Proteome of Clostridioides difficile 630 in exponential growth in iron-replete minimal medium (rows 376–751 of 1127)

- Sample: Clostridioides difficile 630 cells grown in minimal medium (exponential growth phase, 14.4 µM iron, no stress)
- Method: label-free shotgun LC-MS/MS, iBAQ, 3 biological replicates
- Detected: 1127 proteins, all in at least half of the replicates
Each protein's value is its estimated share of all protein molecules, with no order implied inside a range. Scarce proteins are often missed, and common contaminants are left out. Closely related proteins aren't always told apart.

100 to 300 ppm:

| gene | description |
| --- | --- |
| accA | Acetyl-coenzyme A carboxylase carboxyl transferase subunit alpha |
| accD | Acetyl-coenzyme A carboxylase carboxyl transferase subunit beta |
| argG | Argininosuccinate synthase |
| argS | Arginine--tRNA ligase |
| aroE1 | Shikimate dehydrogenase (NADP(+)) |
| aroF1 | 3-deoxy-D-arabino-heptulosonate 7-phosphate synthase |
| aroK | Shikimate kinase |
| atpG | ATP synthase gamma chain |
| atpH | ATP synthase subunit delta |
| bglG4 | Transcription antiterminator, PTS operon regulator, bglG4 |
| carA | Carbamoyl-phosphate synthase small chain |
| carA1 | Carbamoyl-phosphate synthase small chain |
| carB2 | Carbamoyl-phosphate synthase large chain |
| cbiC | Cobalt-precorrin-8X methylmutase (Cobalt-precorrin isomerase) (HBA synthase) |
| CD630_00070 | Putative spore protein |
| CD630_01140 | Putative atp/gtp-binding protein |
| CD630_02080 | PTS system, fructose-like IIB component |
| CD630_02090 | Putative tagatose 6-phosphate kinase |
| CD630_02120 | Putative sulfatase |
| CD630_02400 | Glycosyltransferase |
| CD630_02440 | Putative CDP-glycerol:Poly(Glycerophosphate) glycerophosphotransferase |
| CD630_03290 | M18 family aminopeptidase |
| CD630_03410 | Uncharacterized protein |
| CD630_03500 | Nucleotidase |
| CD630_04220 | Putative conjugative transposon protein Tn1549-like, CTn2-Orf17 |
| CD630_04510 | Putative dioxygenase |
| CD630_05590 | Transcriptional regulator, ArsR family |
| CD630_05610 | Putative aldo/keto reductase putative ferredoxin |
| CD630_05870 | Cystatin domain-containing protein |
| CD630_06280 | Putative membrane protein |
| CD630_07060 | 4fe-4s binding domain protein |
| CD630_07350 | DUF3842 family protein |
| CD630_07560 | Putative nitroreductase |
| CD630_08930 | Putative iron-dependent hydrogenase |
| CD630_09420 | Putative phage protein |
| CD630_10230 | Putative transcriptional regulator, HTH |
| CD630_10710 | UPF0291 protein CD630_10710 |
| CD630_11250 | Nitroreductase-family protein |
| CD630_11580 | Putative radical SAM-superfamily protein |
| CD630_11590 | DUF2344 domain-containing protein |
| CD630_11760 | DUF177 domain-containing protein |
| CD630_12540 | UPF0109 protein CD630_12540 |
| CD630_12630 | Putative FMN-dependent dehydrogenase |
| CD630_13071 | YlxR domain-containing protein |
| CD630_13200 | Putative peptidase, M16 family |
| CD630_13350 | Transcriptional regulator, MarR family |
| CD630_13830 | Transcriptional regulator, GntR family |
| CD630_14000 | DUF3867 domain-containing protein |
| CD630_16020 | PTS system, lactose/cellobiose-family IIB component |
| CD630_16230 | Putative oxidoreductase |
| CD630_16740 | Putative NADPH-dependent FMN reductase |
| CD630_16920 | Transcriptional regulator, ArsR family |
| CD630_17110 | UPF0145 protein CD630_17110 |
| CD630_17170 | DUF917 domain-containing protein |
| CD630_17710 | Putative monooxygenase |
| CD630_17820 | Two-component response regulator |
| CD630_17920 | Putative L-threonine 3-dehydrogenase |
| CD630_19720 | Putative peptidase, M20A family |
| CD630_19730 | Aluminum resistance protein |
| CD630_19790 | ABC-type transport system, extracellular solute-binding protein |
| CD630_20080 | Putative hydrolase |
| CD630_20270 | N-carbamoyl-L-amino acid hydrolase |
| CD630_20690 | Molybdopterin molybdenumtransferase |
| CD630_20950 | Putative cell division GTPase |
| CD630_21690 | Putative iron-sulfur binding protein |
| CD630_22270 | Putative radical SAM superfamily lipoprotein |
| CD630_22540 | Asp/Glu racemase |
| CD630_24110 | Putative pyruvate, phosphate dikinase regulatory protein |
| CD630_24590 | Putative glucokinase, ROK family |
| CD630_25610 | Putative phosphatase |
| CD630_26120 | Putative amino acid permease |
| CD630_28790 | Uncharacterized protein |
| CD630_30030 | Putative N-terminus region of carbohydrate hydrolase, SAF domain |
| CD630_30300 | PTS system, glucose-like IIBC component |
| CD630_30310 | Transcription antiterminator, PTS operon regulator |
| CD630_30430 | Transglutaminase-like domain-containing protein |
| CD630_31670 | Putative phosphatidylethanolamine-binding regulatory protein |
| CD630_32050 | Putative nitroreductase |
| CD630_32210 | Putative peptidase, M20D family |
| CD630_33100 | Putative D-isomer specific 2-hydroxyacid dehydrogenase |
| CD630_34000 | Nucleotide-binding protein CD630_34000 |
| CD630_34050 | Putative iron-only hydrogenase,electron-transferring subunit HymA-like |
| CD630_34070 | Putative iron-only hydrogenase, catalytic subunit HymC-like |
| CD630_34400 | Putative glycoside hydrolase-type carbohydrate-binding protein |
| CD630_35250 | ABC-type transport system, iron-family extracellular solute-binding protein |
| CD630_35930 | Metal-binding protein |
| CD630_35950 | Aminopeptidase |
| CD630_36190 | Putative acyl-CoA N-acyltransferase |
| CD630_36220 | Alkylphosphonate utilization protein |
| CD630_36660 | Putative Se/S carrier protein-like domain-containing protein |
| CD630_36690 | Putative exported protein |
| cggR | Transcriptional regulator, SorC family |
| clpC | Class III stress response-related ATPase, AAA+ superfamily |
| coaBC | Coenzyme A biosynthesis bifunctional protein CoaBC |
| coaX | Type III pantothenate kinase |
| cobA | Bifunctional uroporphyrinogen-III methyltransferase/uroporphyrinogen-III synthase |
| def2 | Peptide deformylase |
| deoC | Deoxyribose-phosphate aldolase |
| dltA | D-alanine--D-alanyl carrier protein ligase |
| dnaJ | Chaperone protein DnaJ |
| dut | Deoxyuridine 5'-triphosphate nucleotidohydrolase |
| engB | Probable GTP-binding protein EngB |
| era | GTPase Era |
| flhG | Site-determining protein |
| fliN1 | Flagellar motor switch phosphatase FliN1 |
| fmt | Methionyl-tRNA formyltransferase |
| ftnA | Ferritin |
| fumB | Fumarate hydratase class I, subunit B |
| glgA | Glycogen synthase |
| gmk | Guanylate kinase |
| gpsA | Glycerol-3-phosphate dehydrogenase |
| gyrA | DNA gyrase subunit A |
| hisC | Histidinol-phosphate aminotransferase |
| hpt1 | Hypoxanthine phosphoribosyltransferase |
| infA | Translation initiation factor IF-1 |
| iorA | Indolepyruvate oxidoreductase subunit IorA |
| iorB | Indole pyruvate ferredoxin/flavodoxin oxidoreductase |
| ispA | Geranyltranstransferase |
| jag | Putative SpoIIIJ-associated RNA/ssDNA-binding protein Jag |
| lepA | Elongation factor 4 |
| licC | CTP:phosphocholine cytidylyltransferase |
| lon | Lon protease |
| ltaE | Low specificity L-threonine aldolase |
| luxS | S-ribosylhomocysteine lyase |
| lysC | Aspartokinase |
| metY | O-acetylhomoserine sulfhydrylase |
| murB | UDP-N-acetylenolpyruvoylglucosamine reductase |
| murD | UDP-N-acetylmuramoylalanine--D-glutamate ligase |
| murF | UDP-N-acetylmuramoyl-tripeptide--D-alanyl-D-alanine ligase |
| nagB | Glucosamine-6-phosphate deaminase |
| nudF | Putative hydrolase, NUDIX family |
| nusB | Transcription antitermination protein NusB |
| pepT | Peptidase T |
| pflD | Pyruvate formate-lyase |
| pmi | Mannose-6-phosphate isomerase (Phosphomannose isomerase) (PMI) (Phosphohexomutase) |
| ppdK | Pyruvate, phosphate dikinase |
| ppnP | Pyrimidine/purine nucleoside phosphorylase |
| prdE | Proline reductase PrdE |
| prmA | Ribosomal protein L11 methyltransferase |
| proC | Pyrroline-5-carboxylate reductase |
| proS1 | Proline--tRNA ligase 1 |
| prsA | Peptidylprolyl isomerase |
| ptb1 | Phosphate butyryltransferase (Phosphotransbutyrylase) |
| pupG | Purine nucleoside phosphorylase |
| purN | Phosphoribosylglycinamide formyltransferase |
| purR | Transcriptional regulator, Purine operon repressor |
| pyrD | Dihydroorotate dehydrogenase B (NAD(+)), catalytic subunit |
| pyrH | Uridylate kinase |
| rbfA | Ribosome-binding factor A |
| ribE | Riboflavin synthase alpha subunit |
| rimP | Ribosome maturation factor RimP |
| rnfB | Ion-translocating oxidoreductase complex subunit B |
| rnfC | Ion-translocating oxidoreductase complex subunit C |
| rnj | Ribonuclease J |
| rsbW | Serine-protein kinase RsbW |
| selA | L-seryl-tRNA(Sec) selenium transferase |
| sepF | Cell division protein SepF |
| smpB | SsrA-binding protein |
| speB | Agmatinase (Agmatine ureohydrolase) (AUH) |
| speH | S-adenosylmethionine decarboxylase proenzyme |
| terD2 | Tellurium resistance protein terD2 |
| thiD | Phosphomethylpyrimidine kinase |
| thiE | Thiamine-phosphate synthase |
| thiI | Probable tRNA sulfurtransferase |
| thiM | Hydroxyethylthiazole kinase |
| thrB | Homoserine kinase |
| thrC | Threonine synthase |
| thyX | Flavin-dependent thymidylate synthase |
| tkt3 | Transketolase, thiamine diphosphate binding subunit |
| trpS | Tryptophan--tRNA ligase |
| ung | Uracil-DNA glycosylase |
| uppS | Isoprenyl transferase |
| uxaA | D-galactate dehydratase/Altronate hydrolase |
| xynB | PTS system, xyloside-specific IIB component |
| ychF | Ribosome-binding ATPase YchF |

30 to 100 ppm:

| symbol | protein name |
| --- | --- |
| 4hbD | 4-hydroxybutyrate dehydrogenase (4-hydroxybutanoate:NAD+ oxidoreductase) |
| ansB | L-asparaginase |
| aroA | 3-phosphoshikimate 1-carboxyvinyltransferase |
| bglA2 | 6-phospho-beta-glucosidase, bglA2 |
| bipA | GTP-binding protein BipA |
| cbiF | Cobalt-precorrin-4 C(11)-methyltransferase (Cobalt-precorrin-3 methylase) |
| cbiH | Cobalt-precorrin-3B C(17)-methyltransferase (Cobalt-precorrin-3 methyltransferase) (Cobalt-precorrin-3 methylase) |
| CD630_00181 | Uncharacterized protein |
| CD630_00290 | Putative membrane protein |
| CD630_00550 | Putative tRNA/rRNA methyltransferase, TrmH family, group3 |
| CD630_00650 | Putative NADP-dependent deshydrogenase |
| CD630_01910 | Putative DNA glycosylase |
| CD630_02740 | Putative iron-containing alcohol dehydrogenase |
| CD630_02790 | Pyridoxamine 5-phosphate oxidase family protein |
| CD630_02850 | PTS system, mannose/fructose/sorbose IIB component |
| CD630_02860 | PTS system, mannose/fructose/sorbose IIA component |
| CD630_02890 | PTS system, mannose/fructose/sorbose IID component |
| CD630_03400 | DUF4132 domain-containing protein |
| CD630_03420 | Uncharacterized protein |
| CD630_03450 | Putative GTP pyrophosphokinase |
| CD630_04960 | Putative conjugative transposon protein DUF961 family Tn5397, CTn3-Orf23 |
| CD630_05450 | Putative lipoprotein |
| CD630_05570 | Putative uridine kinase |
| CD630_05660 | Putative tRNA (cytidine(34)-2-O)-methyltransferase |
| CD630_07040 | Putative metal-dependent phosphohydrolase |
| CD630_07910 | YigZ family protein |
| CD630_08180 | 6-phospho-beta-glucosidase |
| CD630_08490 | Putative glutamate carboxypeptidase |
| CD630_08870 | Transcriptional regulator, GntR family |
| CD630_08980 | UPF0371 protein CD630_08980 |
| CD630_09410 | Putative phage protein |
| CD630_09750 | Putative phage protein |
| CD630_10060 | Putative acyl-CoA N-acyltransferase |
| CD630_10480 | Phosphoesterase |
| CD630_10530 | Putative oligonucleotide binding protein possibly involved in recognition/discrimination or editing of prolyl-tRNA |
| CD630_11430 | dTTP/UTP pyrophosphatase |
| CD630_11560 | Transglutaminase-like domain-containing protein |
| CD630_11650 | Rna-binding protein, yhby family |
| CD630_12160 | Copper transporter |
| CD630_12170 | Putative glycosyl transferase, family 2 |
| CD630_12280 | Putative peptidase, U32 family |
| CD630_12610 | Vitamin B12-dependent ribonucleotide reductase |
| CD630_13080 | Ribosomal protein L7Ae/L30e/S12e/Gadd45 |
| CD630_13770 | Putative membrane protein |
| CD630_13890 | Dipeptide epimerase |
| CD630_14010 | Putative isochorismatase |
| CD630_14100 | Putative hydrolase, HAD superfamily, subfamily IIB |
| CD630_14570 | GTP cyclohydrolase 1 type 2 homolog |
| CD630_15100 | LUD domain-containing protein |
| CD630_15190 | Putative acyltransferase |
| CD630_15290 | ABC-type transport system, permease |
| CD630_15420 | Fic family protein |
| CD630_16370 | Putative calcium-transporting ATPase |
| CD630_16460 | Putative peptidase, M19 family |
| CD630_16530 | Lipoprotein |
| CD630_17180 | Putative hydantoinase |
| CD630_17680 | Putative membrane protein |
| CD630_17800 | Putative RNA methylase |
| CD630_18140 | Putative phosphoglycerate mutase |
| CD630_18830 | Transcriptional regulator, AraC family |
| CD630_19801 | Thiamine-binding protein domain-containing protein |
| CD630_20480 | Transcriptional regulator, RpiR family |
| CD630_20620 | DUF4003 domain-containing protein |
| CD630_21070 | Xanthine/uracil/thiamine/ascorbate permease family protein |
| CD630_21520 | Putative glutamyl-aminopeptidase, M42 family |
| CD630_21540 | Putative ATP/GTP-binding protein |
| CD630_21620 | Putative GCN5-related N-acetyltransferase-like protein |
| CD630_22490 | Putative ATPase |
| CD630_22580 | DUF6398 domain-containing protein |
| CD630_23590 | Putative hydrolase, HAD superfamily, subfamily IIB |
| CD630_23900 | Transcriptional regulator, beta-lactams repressor |
| CD630_24411 | PhoH-like protein |
| CD630_24530 | Putative CRISPR-associated negative autoregulator |
| CD630_24790 | Putative molybdenum cofactor biosynthesis |
| CD630_25730 | Putative hydrolase, HAD superfamily, subfamily IA |
| CD630_25820 | Putative metal-dependent peptidase |
| CD630_25890 | Probable endoribonuclease YicC |
| CD630_26190 | Putative cell-division initiation protein DivIVA |
| CD630_26270 | UPF0237 protein CD630_26270 |
| CD630_26600 | Putative peptidase, M16 family |
| CD630_26610 | Putative peptidase, M16 family |
| CD630_26960 | Putative pyridoxal phosphate-dependent transferase |
| CD630_27010 | Putative lipoprotein |
| CD630_27170 | Putative sporulation protein |
| CD630_27480 | Putative acyltransferase |
| CD630_27490 | Putative radical SAM-family protein |
| CD630_28190 | Putative amino acid racemase |
| CD630_29630 | L,D-TPase catalytic domain-containing protein |
| CD630_29640 | Putative tRNA-binding protein |
| CD630_29800 | Putative CRISPR-associated autoregulator DevR family protein protein |
| CD630_30350 | Phenazine biosynthesis protein, phzf family |
| CD630_32690 | Putative oligoendopeptidase F, M3B family |
| CD630_32900 | Uncharacterized protein |
| CD630_33300 | Transcriptional regulator, HTH-type Tn916-like,CTn6-Orf6 |
| CD630_34060 | Putative iron-only hydrogenase,electron-transferring subunit HymB-like |
| CD630_34580 | Putative membrane protein |
| CD630_34770 | Putative dCMP deaminase |
| CD630_34810 | Protein-tyrosine phosphatase reductase |
| CD630_34820 | Threonylcarbamoyl-AMP synthase |
| CD630_35130 | Putative pilin protein |
| CD630_35390 | Putative deoxyribonuclease |
| CD630_35430 | Nicotinate phosphoribosyltransferase |
| CD630_35480 | Putative YaaT-like protein involved in sporulation or related to DNA replication |
| CD630_35610 | Calycin-like domain-containing protein |
| CD630_35650 | Transcriptional regulator, GntR family |
| CD630_35810 | S-adenosylmethionine-dependent methyltransferase domain-containing protein |
| CD630_35960 | Putative homocysteine S-methyltransferase |
| CD630_36070 | Putative iron-sulfur assembly protein |
| CD630_36610 | MazG-like family protein |
| CD630_36670 | Selenium metabolism protein yedf |
| CD630_36680 | Transcriptional regulator, TPR family |
| CD630_36700 | Putative cysteine desulfurase family protein |
| CD630_36730 | Putative stage 0 sporulation protein,DNA-binding protein Spo0J-like |
| cinA | Putative competence-damage inducible protein |
| clpB | Chaperone protein ClpB |
| coaD | Phosphopantetheine adenylyltransferase |
| cobB | Cobyrinate a,c-diamide synthase |
| cobU | Bifunctional adenosylcobalamin biosynthesis protein CobU |
| csdA | ATP-dependent RNA helicase |
| cwp19 | Cell surface protein cwp19 |
| cwp22 | Putative cell wall protein cwp22 |
| cwp25 | Putative cell wall-binding protein cwp25 |
| cwp6 | Putative N-acetylmuramoyl-L-alanine amidase,autolysin cwp6 |
| cwpV | Putative hemagglutinin/adhesin cwpV |
| dacF1 | D-alanyl-D-alanine carboxypeptidase (Putative sporulation-specific penicillin-binding protein) |
| dapB2 | 4-hydroxy-tetrahydrodipicolinate reductase |
| dapF | Diaminopimelate epimerase |
| ddl | D-alanine--D-alanine ligase |
| deoB | Phosphopentomutase |
| dnaA | Chromosomal replication initiator protein DnaA |
| dusB | tRNA-dihydrouridine synthase |
| dxr | 1-deoxy-D-xylulose 5-phosphate reductoisomerase |
| ffh | Signal recognition particle protein |
| flgL | Flagellar hook-associated protein FlgL (Or HAP3) |
| flgM | Negative regulator of flagellin synthesis (Anti-sigma-d factor) |
| fliG | Flagellar motor switch protein FliG |
| fliN | Flagellar motor switch protein FliN |
| folB | 7,8-dihydroneopterin aldolase |
| folC | Folylpolyglutamate synthase |
| folP | Dihydropteroate synthase |
| ftsY | Signal recognition particle receptor FtsY |
| fur | Transcriptional regulator, Fur family |
| fusA1 | Elongation factor G (EF-G) |
| gcvH | Glycine cleavage system H protein |
| grdX | Putative glycine reductase complex component |
| gtaB1 | UTP--glucose-1-phosphate uridylyltransferase |
| guaD | Guanine deaminase (Guanase) (Guanine aminase) (Guanine aminohydrolase) (GAH) |
| gyrB | DNA gyrase subunit B |
| hisG | ATP phosphoribosyltransferase |
| hisZ | ATP phosphoribosyltransferase regulatory subunit |
| hslO | 33 kDa chaperonin |
| hydN2 | Putative oxidoreductase, Fe-S subunit |
| iscS1 | Cysteine desulfurase |
| lplA | Lipoate--protein ligase |
| lysA | Diaminopimelate decarboxylase |
| malY | Bifunctional protein: cystathionine beta-lyase / repressor |
| map1 | Methionine aminopeptidase |
| metQ | ABC-type transport system, methionine-specific substrate-binding lipoprotein |
| miaB | tRNA-2-methylthio-N(6)-dimethylallyladenosine synthase |
| moaB | Molybdenum cofactor biosynthesis protein MoaB |
| modA | ABC-type transport system, molybdenum-specific extracellular solute-binding protein |
| murG | UDP-N-acetylglucosamine--N-acetylmuramyl-(pentapeptide) pyrophosphoryl-undecaprenol N-acetylglucosamine transferase |
| murI | Glutamate racemase |
| opuCC | ABC-type transport system, glycine betaine/carnitine/choline permease |
| pflA | Pyruvate formate-lyase-activating enzyme |
| pgm | Alpha-phosphoglucomutase |
| pgmA | Alpha-phosphoglucomutase |
| plsX | Phosphate acyltransferase |
| polA | DNA polymerase I |
| potA | Spermidine/putrescine import ATP-binding protein PotA |
| proC1 | Pyrroline-5-carboxylate reductase |
| prsA1 | Peptidylprolyl isomerase |
| pth | Peptidyl-tRNA hydrolase |
| pxpA | 5-oxoprolinase subunit A |
| pyrC | Dihydroorotase |
| pyrR | Bifunctional protein PyrR |
| recA | Protein RecA |
| rho | Transcription termination factor Rho |
| rimM | Ribosome maturation factor RimM |
| rimO | Ribosomal protein uS12 methylthiotransferase RimO |
| rkpK | UDP-glucose 6-dehydrogenase |
| rnfD | Ion-translocating oxidoreductase complex subunit D |
| rnfG | Ion-translocating oxidoreductase complex subunit G |
| rny | Ribonuclease Y |
| rpe | Putative ribulose-phosphate 3-epimerase |
| rph | Multifunctional fusion protein |
| rsbV | Anti-sigma factor antagonist |
| rsmA | Ribosomal RNA small subunit methyltransferase A |
| scoC | HPr kinase/phosphorylase |
| selD | Selenide, water dikinase |
| sigA1 | RNA polymerase sigma factor SigA |
| sigB | RNA polymerase sigma-B factor (Sigma-37) |
| spoIIAB | Anti-sigma F factor |
| tgt | Queuine tRNA-ribosyltransferase |
| tmk | Thymidylate kinase |
| trxB | Putative thioredoxin-disulfide reductase |
| trxB2 | Thioredoxin reductase |
| tyrC | Prephenate dehydrogenase |
| xdhB | Xanthine dehydrogenase subunit XdhB,FAD-binding |
| XdhC3 | Xanthine dehydrogenase iron-sulfur binding subunit XdhC3 |
| XdhD | Xanthine dehydrogenase subunit XdhD,molybdopterin-binding |